**Staphylococcus aureus Acetyl-CoA carboxylase, biotin carboxyl carrier protein, putative (SAOUHSC_01710)**

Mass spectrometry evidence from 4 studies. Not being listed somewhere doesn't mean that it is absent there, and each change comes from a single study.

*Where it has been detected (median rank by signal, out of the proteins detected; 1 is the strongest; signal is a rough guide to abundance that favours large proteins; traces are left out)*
* cultured cells  no. 770 of 1600 (3 studies, 580 to 1100)

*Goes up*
* monensin-resistant mutant 1 vs susceptible parent strain, in Staphylococcus aureus USA300 JE2 strains grown in Mueller-Hinton broth: 1.5× (n=2)

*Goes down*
* monensin-resistant mutant 4 vs susceptible parent strain, in Staphylococcus aureus USA300 JE2 strains grown in Mueller-Hinton broth: 1.6× (n=2)
* 3.13 µM I16 vs DMSO, exponential phase, in Staphylococcus aureus NCTC 8325 cultures in exponential growth phase: 2.4× (n=3)
* 3.13 µM I16 vs DMSO, stationary phase, in Staphylococcus aureus NCTC 8325 cultures in stationary growth phase: 2.6× (n=3)